== Staphylococcus aureus SAOUHSC_02962 (S-formylglutathione hydrolase) [Q2FUY3] ==

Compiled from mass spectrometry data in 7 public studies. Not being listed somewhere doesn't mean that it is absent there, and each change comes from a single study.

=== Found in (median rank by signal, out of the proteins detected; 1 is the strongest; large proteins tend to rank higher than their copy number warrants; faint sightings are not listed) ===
cultured cells — #790 of 1500 (5 studies, 760 to 920)

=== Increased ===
Staphylococcus aureus NCTC 8325 cultures in exponential growth phase | 3.13 µM I16 vs DMSO, exponential phase | 1.5-fold (n=3)

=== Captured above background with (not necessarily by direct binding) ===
probe-labelled lysate of Staphylococcus aureus NCTC 8325 cells, enriched on avidin beads | 10 uM ML293 probe vs DMSO | 8.5-fold (n=4)
probe-labelled lysate of Staphylococcus aureus NCTC 8325 cells, enriched on avidin beads | 1 uM ML293 probe vs DMSO | 4.7-fold (n=4)
streptavidin pull-downs of desthiobiotin-clicked proteins from Staphylococcus aureus NCTC 8325 cells | iBynePOX probe pull-down vs DMSO control pull-down | 2.4-fold (n=3)